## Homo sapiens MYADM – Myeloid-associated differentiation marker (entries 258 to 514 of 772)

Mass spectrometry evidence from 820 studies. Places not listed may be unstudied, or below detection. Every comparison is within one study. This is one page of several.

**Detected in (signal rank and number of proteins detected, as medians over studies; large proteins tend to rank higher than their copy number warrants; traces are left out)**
• epidermal keratinocytes | rank 1600 of 3400 (2 studies, 1500 to 1800)
• astrocytes (Homo sapiens with Severe acute respiratory syndrome coronavirus 2) | rank 2100 of 5600 (1 study)
• pancreatic tumor | rank 2000 of 5100 (4 studies, 1200 to 4700)
• THP-1 cells | rank 2200 of 6100 (10 studies, middle half 1900 to 2700)
• skull bone marrow | rank 1900 of 4300 (1 study)
• MelJuso cells | rank 1600 of 3400 (1 study)
• pancreatic cancer cells | rank 2400 of 7000 (2 studies, 390 to 4400)
• MNT-1 cells | rank 2200 of 5800 (2 studies, 1900 to 2400)
• vertebra | rank 2200 of 5700 (1 study)
• SKOV3-IP1 cells | rank 2300 of 6300 (1 study)
• left ventricle | rank 2100 of 5300 (4 studies, 840 to 2800)
• monocyte-derived mature dendritic cells (Homo sapiens with Human alphaherpesvirus 1) | rank 1800 of 3900 (1 study)
• bladder cancer cell lines | rank 2000 of 4900 (1 study)
• embryonic stem cells | rank 2500 of 7200 (3 studies, 1700 to 5500)
• HMEC-1 cells | rank 1700 of 3300 (1 study)
• UM-UC-3 cells | rank 2100 of 5200 (1 study)
• skin tumor | rank 2300 of 6500 (1 study)
• keratinocytes | rank 1800 of 3900 (4 studies, 720 to 2900)
• CD34+ bone marrow cells | rank 1900 of 4100 (1 study)
• A2780 cells | rank 2300 of 6300 (2 studies, 1100 to 3600)
• SW620 cells | rank 2400 of 6800 (3 studies, 1300 to 5000)
• synovial fibroblasts | rank 2300 of 6000 (1 study)
• left ventricle myocardium | rank 1600 of 2700 (2 studies, 1400 to 1700)
• dental pulp stem cells | rank 2000 of 4400 (1 study)
• Caco-2 cells | rank 2300 of 5800 (2 studies, 1100 to 3400)
• pancreatic duct-like organoids | rank 1900 of 4200 (1 study)
• pancreatic tumor epithelium | rank 1700 of 3200 (1 study)
• neural stem cells | rank 2800 of 8400 (2 studies, 1400 to 4200)
• leukemic stem/progenitor cells | rank 2700 of 7800 (1 study)
• cerebral organoids | rank 2600 of 7200 (2 studies, 2100 to 3100)
• Ishikawa cells | rank 1900 of 3900 (1 study)
• colon goblet cells | rank 2500 of 6800 (1 study)
• astrocytes (Homo sapiens with Human immunodeficiency virus 1 with Severe acute respiratory syndrome coronavirus 2) | rank 2300 of 5600 (1 study)
• prefrontal cortex | rank 2200 of 5000 (2 studies, 740 to 3600)
• BT-474 cells | rank 2400 of 6100 (3 studies, 1800 to 3400)
• A375 cells | rank 2400 of 5900 (10 studies, middle half 2100 to 3000)
• LN-229 cells | rank 1700 of 2900 (1 study)
• MRC-5 cells | rank 1900 of 3600 (2 studies, 580 to 3100)
• aortic smooth muscle cells | rank 2200 of 5300 (1 study)
• H4 cells | rank 2200 of 5100 (1 study)
• craniopharyngioma | rank 1900 of 3600 (1 study)
• neuroepithelial stem cells | rank 1800 of 3200 (1 study)
• HPAF-II cells | rank 2200 of 4900 (1 study)
• pelvis bone marrow | rank 2300 of 5500 (1 study)
• teratoma | rank 1800 of 3400 (1 study)
• transplanted colon organoids | rank 2200 of 4700 (1 study)
• HaCaT cells | rank 2900 of 8400 (3 studies, 1400 to 3600)
• PNT1A cells | rank 2300 of 5300 (1 study)
• RH36 cells | rank 2100 of 4300 (1 study)
• Huh7 cells | rank 2700 of 7400 (7 studies, 1300 to 5000)
• foreskin fibroblasts | rank 2000 of 3900 (2 studies, 1100 to 2900)
• enteroids | rank 2500 of 6300 (1 study)
• iPSC-derived podocytes | rank 1900 of 3400 (1 study)
• ARPE-19 cells | rank 2600 of 6600 (2 studies, 510 to 4700)
• exocrine pancreas parenchyma | rank 1600 of 2500 (1 study)
• peripheral blood mononuclear cells | rank 2600 of 6500 (2 studies, 1700 to 3500)
• iPSC-derived cardiac cells | rank 2700 of 6800 (1 study)
• kidney | rank 2000 of 3900 (3 studies, 1300 to 2400)
• colon organoids | rank 2800 of 7500 (1 study)
• RPTEC/TERT1 cells | rank 1900 of 3300 (2 studies, 1400 to 2400)
• CD4+ T cells | rank 2900 of 7700 (2 studies, 1600 to 4200)
• MCF10A cells | rank 2600 of 6300 (5 studies, 1600 to 3700)
• Huh-7 Lunet cells | rank 1700 of 2700 (1 study)
• SW1990 cells | rank 2800 of 7000 (1 study)
• BT12 cells | rank 1600 of 2400 (1 study)
• kidney tubules | rank 2300 of 5000 (1 study)
• C-28/I2 cells | rank 2100 of 3800 (1 study)
• kidney tubular epithelial cells | rank 3200 of 9200 (1 study)
• kidney cortex | rank 2300 of 4600 (2 studies, 2100 to 2500)
• CD3+ T cells | rank 1900 of 3100 (1 study)
• thyroid gland | rank 2200 of 4100 (2 studies, 1900 to 2400)
• HEK293T cells | rank 2900 of 7200 (7 studies, 1800 to 5700)
• Tig120 fibroblasts | rank 2000 of 3500 (1 study)
• HT-1080 cells | rank 2400 of 5000 (5 studies, 1600 to 3100)
• T47D cells | rank 2400 of 4800 (2 studies, 2200 to 2500)
• cardiac organoids | rank 2500 of 5200 (2 studies, 1200 to 3700)
• endothelial cells | rank 2200 of 4300 (1 study)
• H1299 cells | rank 3000 of 7500 (2 studies, 2600 to 3300)
• K562 cells | rank 2700 of 6100 (13 studies, middle half 1900 to 3700)
• iPSC-derived cardiomyocyte differentiation culture | rank 2300 of 4400 (1 study)
• MO3.13 cells | rank 1900 of 3200 (1 study)
• intermediate monocytes | rank 2200 of 4100 (1 study)
• RKO cells | rank 2700 of 5900 (5 studies, 2200 to 4000)
• AML cells | rank 2600 of 5700 (2 studies, 1500 to 3800)
• pancreatic cancer cell lines | rank 2100 of 3500 (1 study)
• 2102Ep cells | rank 2000 of 3200 (1 study)
• Hs 578T cells | rank 2700 of 5800 (1 study)
• HAP1 cells | rank 3100 of 7800 (4 studies, 1900 to 5900)
• spleen | rank 2000 of 3200 (1 study)
• Burkitt lymphoma tumor | rank 2500 of 4900 (1 study)
• CHLA-266 cells | rank 1900 of 2700 (1 study)
• NCI-H23 cells | rank 2600 of 5400 (2 studies, 1500 to 3700)
• stem cell-derived cardiomyocyte aggregates | rank 2200 of 4000 (1 study)
• OVCAR-8 cells | rank 2300 of 4100 (2 studies, 1000 to 3600)
• GAMG cells | rank 3000 of 7000 (2 studies, 2500 to 3500)
• NCI-H1975 cells | rank 2700 of 5500 (2 studies, 1100 to 4200)
• NCI-H2030 cells | rank 2900 of 6500 (2 studies, 1000 to 4800)
• iPSC-derived midbrain dopaminergic neurons | rank 3000 of 6800 (2 studies, 2100 to 3900)
• SUM159PT cells | rank 2700 of 5600 (2 studies, 2100 to 3400)
• A1847 cells | rank 2400 of 4400 (1 study)
• mobilized peripheral blood CD34+ cells | rank 3400 of 8300 (1 study)
• acute myeloid leukemia cells | rank 2400 of 4300 (1 study)
• bronchial epithelial cells (Homo sapiens with Severe acute respiratory syndrome coronavirus 2) | rank 2700 of 5400 (1 study)
• SW480 cells | rank 3300 of 7900 (5 studies, 900 to 5000)
• A549-ACE2 cells (Homo sapiens with Severe acute respiratory syndrome coronavirus 2) | rank 2800 of 5700 (1 study)
• conventional CD4+ T cells | rank 2000 of 3000 (1 study)
• WPMY-1 cells | rank 2100 of 3100 (1 study)
• HPNE cells | rank 2600 of 4900 (1 study)
• lung tumor | rank 2400 of 4100 (4 studies, 1600 to 3700)
• BT40 cells | rank 2600 of 4600 (1 study)
• liver | rank 2600 of 4900 (11 studies, middle half 1900 to 3100)
• 22Rv1 cells | rank 2700 of 5100 (3 studies, 1500 to 3100)
• OV81.2 cells | rank 3200 of 7200 (1 study)
• HCT116 cells | rank 3000 of 6400 (14 studies, middle half 2600 to 3700)
• Jurkat cells | rank 3300 of 7300 (6 studies, 1700 to 5500)
• BT-20 cells | rank 3000 of 6000 (2 studies, 800 to 5200)
• HL-60 cells | rank 2800 of 5400 (5 studies, 980 to 3800)
• U251 cells | rank 2600 of 4400 (2 studies, 1700 to 3400)
• regulatory T cells | rank 2200 of 3100 (1 study)
• skin organoid epidermis | rank 3300 of 7100 (1 study)
• A549-ACE2 cells (Homo sapiens with Severe acute respiratory syndrome-related coronavirus) | rank 2900 of 5700 (1 study)
• A549-ACE2 cells | rank 2900 of 5700 (1 study)
• THP-1 macrophages | rank 2700 of 4900 (3 studies, 2300 to 3300)
• interventricular septum | rank 2900 of 5400 (1 study)
• pancreatic stellate cells | rank 2500 of 4200 (1 study)
• anterior lens capsule | rank 2900 of 5500 (1 study)
• Caco-2 cells (Homo sapiens with Severe acute respiratory syndrome coronavirus 2) | rank 3400 of 7400 (1 study)
• HSMM-C3 cells | rank 2500 of 4100 (1 study)
• LM3 cells | rank 2900 of 5300 (1 study)
• medulloblastoma tumor | rank 3700 of 8300 (1 study)
• U937 cells | rank 2700 of 4400 (1 study)
• BJ-5ta cells | rank 3300 of 6400 (1 study)
• HUVEC-CS cells | rank 3100 of 5900 (1 study)
• AMO-1 cells | rank 3000 of 5300 (1 study)
• bone marrow mesenchymal stem cells | rank 3100 of 5500 (2 studies, 1300 to 4900)
• hCMEC/D3 cells | rank 3100 of 5500 (2 studies, 1100 to 5100)
• LS174T cells | rank 3200 of 6000 (1 study)
• MDA-MB-231-LM2 cells | rank 3100 of 5600 (1 study)
• ML-2 cells | rank 3200 of 5800 (1 study)
• ovarian carcinoma | rank 2800 of 4400 (1 study)
• medulloblastoma | rank 3700 of 7700 (2 studies, 3600 to 3800)
• tumor | rank 3400 of 6200 (1 study)
• induced neurons | rank 4000 of 8700 (2 studies, 2000 to 5900)
• MRC-5 cells (Homo sapiens with Simian adenovirus Y25 with Severe acute respiratory syndrome coronavirus 2) | rank 3300 of 5900 (1 study)
• OCI-AML2 cells | rank 2900 of 4400 (1 study)
• MDA-MB-468 cells | rank 4500 of 11000 (1 study)
• LS180 cells | rank 4600 of 11000 (1 study)
• embryoid bodies | rank 4200 of 8900 (1 study)
• mesangial cells | rank 3700 of 6800 (1 study)
• A431 cells | rank 3000 of 4400 (1 study)
• hepatocytes | rank 3200 of 5100 (3 studies, 2900 to 3300)
• SaOS-2 cells | rank 3700 of 7000 (1 study)
• HepAD38 cells | rank 3000 of 4400 (1 study)
• HEK293 cells | rank 3900 of 7500 (15 studies, middle half 3400 to 4600)
• A549 cells (Homo sapiens with Severe acute respiratory syndrome coronavirus 2) | rank 3300 of 5200 (2 studies, 1600 to 4900)
• hippocampal graft (Homo sapiens with Mus musculus) | rank 4000 of 7600 (1 study)
• 1321N1 cells | rank 4700 of 11000 (1 study)
• A549 cells (Homo sapiens with Simian adenovirus Y25 with Severe acute respiratory syndrome coronavirus 2) | rank 3700 of 6400 (1 study)
• A549 cells (Homo sapiens with Influenza A virus) | rank 4300 of 8600 (3 studies, 1700 to 4600)
• EOL-1 cells | rank 3500 of 5900 (1 study)
• memory T cells | rank 3500 of 5500 (1 study)
• lung microvascular endothelial cells | rank 3200 of 4600 (1 study)
• Capan-2 cells | rank 3300 of 4900 (1 study)
• bronchial epithelial cells (Homo sapiens with Severe acute respiratory syndrome-related coronavirus) | rank 3500 of 5400 (1 study)
• iPSC-derived myoblasts | rank 3600 of 5700 (1 study)
• bronchial epithelial cells | rank 3500 of 5500 (1 study)
• intestinal epithelial cell monolayers | rank 3500 of 5500 (1 study)
• NT2-D1 cells | rank 3300 of 4800 (1 study)
• iPSC-derived cortical neurons | rank 3600 of 5500 (2 studies, 2900 to 4200)
• osteoblasts | rank 4100 of 7100 (1 study)
• iPSC-derived midbrain progenitor cells | rank 4000 of 6700 (1 study)
• prostate cancer organoids | rank 4200 of 7100 (1 study)
• N/TERT-1 keratinocytes | rank 4200 of 6900 (1 study)
• SK-BR-3 cells | rank 3800 of 5600 (1 study)
• kidney tubulointerstitium | rank 4300 of 6800 (1 study)
• SW1463 cells | rank 4800 of 8600 (1 study)
• hESC-derived organoids | rank 4400 of 7200 (1 study)
• NB4 cells | rank 4000 of 6000 (1 study)
• pericytes | rank 4200 of 6500 (1 study)
• HMy2.C1R cells | rank 4600 of 7700 (1 study)
• PLB-985 cells | rank 4100 of 5900 (1 study)
• cultured breast cell line | rank 4400 of 6900 (1 study)
• A549-hACE2 cells (Homo sapiens with Severe acute respiratory syndrome coronavirus 2) | rank 4400 of 6700 (1 study)
• WM239A cells | rank 4600 of 7100 (1 study)
• A549-hACE2 cells | rank 4400 of 6700 (1 study)
• SNU-423 cells | rank 4500 of 6600 (1 study)
• LPS141 cells | rank 5100 of 8200 (1 study)
• LX-2 cells | rank 4800 of 7300 (2 studies, 4600 to 5000)
• synovial membrane | rank 4800 of 7000 (1 study)
• SNU-C5 cells | rank 5200 of 8000 (1 study)
• pancreatic neuroendocrine neoplasm | rank 4900 of 7000 (1 study)
• SNU-C5 cells (Homo sapiens with Escherichia coli) | rank 5600 of 9100 (1 study)
• COR-L24 cells | rank 5400 of 8500 (1 study)
• LM2 cells | rank 5000 of 7100 (1 study)
• D283 Med cells | rank 5800 of 9600 (1 study)
• SK-MEL-28 cells | rank 6200 of 11000 (1 study)
• head and neck squamous cell carcinoma tumor | rank 6200 of 9200 (1 study)
• Merkel cell carcinoma xenograft tumor (Homo sapiens with Mus musculus) | rank 7300 of 11000 (1 study)

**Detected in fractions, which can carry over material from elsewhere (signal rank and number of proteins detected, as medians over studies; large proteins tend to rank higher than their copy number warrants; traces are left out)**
• A549 cells, early endosomes (Homo sapiens with Influenza A virus) | rank 31 of 7400 (1 study)
• foreskin fibroblasts, nucleus | rank 29 of 4500 (1 study)
• dermal fibroblasts, extracellular matrix | rank 20 of 1400 (1 study)
• iPSC-derived cardiac fibroblast matrix, decellularized extracellular matrix | rank 50 of 5700 (1 study)
• A549 cells, late endosomes (Homo sapiens with Influenza A virus) | rank 59 of 7200 (1 study)
• Jurkat cells, SMA-resistant membranes | rank 53 of 1500 (1 study)
• brain white matter, myelin | rank 140 of 4600 (1 study)
• MDA-MB-231 cells, extracellular vesicles | rank 100 of 1900 (5 studies, 76 to 450)
• MRC-5 cells, membranes | rank 160 of 2800 (1 study)
• foreskin fibroblasts, cytoplasm | rank 240 of 5900 (1 study)
• trophectoderm stem cells, extracellular vesicles | rank 150 of 2300 (1 study)
• NBL-S cells, plasma membrane | rank 230 of 4800 (1 study)
• HL-60 cells, SMA-resistant membranes | rank 120 of 1400 (1 study)
• MDA-MB-231 cells, membranes | rank 240 of 4300 (1 study)
• myoblasts, membranes | rank 200 of 3000 (1 study)
• lung, extracellular vesicles | rank 160 of 1800 (1 study)
• U2OS cells, chromatin | rank 220 of 3100 (1 study)
• fibroblasts, mitochondria-enriched membranes | rank 230 of 3100 (1 study)
• cingulate gyrus, sarkosyl-insoluble fraction | rank 150 of 1100 (1 study)
• umbilical vein endothelial cells, mitochondria (Homo sapiens with Acinetobacter baumannii) | rank 240 of 2600 (1 study)
• SK-N-AS cells, plasma membrane | rank 320 of 4400 (1 study)
• bone marrow, extracellular vesicles | rank 150 of 950 (1 study)
• K562 cells, SMA-resistant membranes | rank 140 of 710 (1 study)
• AGS cells, extracellular vesicles (Homo sapiens with Helicobacter pylori) | rank 200 of 1600 (1 study)
• hippocampus, extracellular matrix | rank 120 of 500 (1 study)
• AGS cells, extracellular vesicles | rank 200 of 1400 (1 study)
• ascites, extracellular vesicles | rank 210 of 1500 (1 study)
• adipocytes, mitochondria | rank 250 of 2000 (1 study)
• OVCAR-8 cells, cell surface | rank 210 of 1300 (1 study)
• IMR-90 cells, lysosomes | rank 220 of 1300 (1 study)
• T24 cells, extracellular matrix | rank 180 of 880 (1 study)
• NALM-6 cells, SMA-resistant membranes | rank 150 of 580 (1 study)
• cerebral cortex, sarkosyl-insoluble fraction | rank 280 of 1800 (1 study)
• NB-EBC1 cells, plasma membrane | rank 480 of 5000 (1 study)
• neuroblastoma xenograft, plasma membrane | rank 440 of 4300 (1 study)
• brain, extracellular vesicles | rank 350 of 2400 (2 studies, 300 to 390)
• parietal cortex, extracellular matrix | rank 180 of 590 (1 study)
• KG-1a cells, SMA-resistant membranes | rank 370 of 2700 (1 study)
• SH-SY5Y cells, plasma membrane | rank 500 of 4600 (1 study)
• OMM2.5 cells, extracellular vesicles | rank 300 of 1600 (1 study)
• NLF cells, plasma membrane | rank 500 of 4300 (1 study)
• virions (Human betaherpesvirus 5 with Homo sapiens) | rank 370 of 2300 (2 studies, 270 to 460)
• lung adenocarcinoma cell lines, membranes | rank 370 of 2200 (1 study)
• lung, soluble fraction | rank 390 of 2300 (1 study)
• ASC52telo cells, extracellular vesicles | rank 510 of 3700 (1 study)
• Jurkat cells, extracellular vesicles | rank 510 of 3600 (1 study)
• wound fluid, peptide fraction (<30 kDa filtrate) | rank 250 of 840 (1 study)
• lung, insoluble fraction | rank 320 of 1400 (1 study)
• MDA-MB-231 cells, nucleus | rank 590 of 4600 (1 study)
• IMR-90 cells, insoluble fraction | rank 750 of 7300 (1 study)
• U2OS cells, mitochondrial membranes | rank 540 of 3600 (1 study)
• MDA-MB-231 cells, cytosol | rank 600 of 4200 (1 study)
• umbilical vein endothelial cells, mitochondria | rank 510 of 2900 (1 study)
• rhabdomyosarcoma cells, membranes | rank 630 of 4500 (1 study)
• amniotic fluid, extracellular vesicles | rank 560 of 3400 (3 studies, 540 to 560)
• glioblastoma cells, mitochondria-associated membranes | rank 840 of 7500 (1 study)
• P493-6 cells, membranes | rank 550 of 2700 (1 study)
• SHEP21N cells, membranes | rank 600 of 3200 (1 study)
• trophectoderm stem cells, nanovesicles | rank 480 of 2100 (1 study)